**Sphinganine 20:0**

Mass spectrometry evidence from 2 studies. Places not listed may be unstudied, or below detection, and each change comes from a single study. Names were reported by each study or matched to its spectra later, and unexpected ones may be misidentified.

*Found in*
- basal ganglia (Mus musculus)	2 studies
- cerebellum (Mus musculus)	2 studies
- cerebral cortex (Mus musculus)	2 studies
- hippocampus (Mus musculus)	2 studies
- hypothalamus (Mus musculus)	2 studies
- medulla (Mus musculus)	2 studies
- midbrain (Mus musculus)	2 studies
- olfactory bulb (Mus musculus)	2 studies
- pons (Mus musculus)	2 studies
- thalamus (Mus musculus)	2 studies

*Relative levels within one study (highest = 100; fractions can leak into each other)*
- Mus musculus: thalamus 100, cerebral cortex 68, midbrain 62, cerebellum 61, down to olfactory bulb 10

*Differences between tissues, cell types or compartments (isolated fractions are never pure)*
- brain regions of 92-week-old wild-type C57BL/6N mice; hippocampus vs cerebral cortex: 2.5x lower (n=16)
- brain regions of 92-week-old wild-type C57BL/6N mice; olfactory bulb vs cerebral cortex: 6.9x lower (n=15)